2-dehydro-3-deoxy-phosphogluconate aldolase (kdgA) in Pseudomonas aeruginosa

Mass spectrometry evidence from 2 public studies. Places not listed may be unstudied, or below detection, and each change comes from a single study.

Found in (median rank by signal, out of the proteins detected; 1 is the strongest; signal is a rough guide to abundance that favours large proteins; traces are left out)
pellicle biofilm  rank 920 of 1800 (1 study)
cultured cells  rank 1700 of 3300 (2 studies, 1200 to 2200)

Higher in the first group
Pseudomonas aeruginosa UCBPP-PA14 cells in MOPS minimal medium | nutrient-replete growth vs 48 h nitrogen starvation | 1.6x (n=4)